Rattus norvegicus Microfibrillar-associated protein 3-like (Mfap3l)

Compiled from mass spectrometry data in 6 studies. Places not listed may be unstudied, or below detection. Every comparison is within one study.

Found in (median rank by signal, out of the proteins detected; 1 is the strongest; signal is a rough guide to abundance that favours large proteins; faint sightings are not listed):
kidney tubules  rank 1700 of 5900 (1 study)
kidney  rank 3900 of 7600 (2 studies, 3400 to 4300)
glomerulus  rank 3900 of 6200 (1 study)
spinal cord  rank 4800 of 7100 (1 study)

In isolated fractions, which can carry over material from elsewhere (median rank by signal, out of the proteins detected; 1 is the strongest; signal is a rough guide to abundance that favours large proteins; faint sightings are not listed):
cortical neurons, cell surface  rank 130 of 830 (1 study)

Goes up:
membrane-enriched fraction of rat L6 myoblast cell line differentiated into myotubes; 7-day myotubes vs undifferentiated myoblasts: 1.8× (n=3)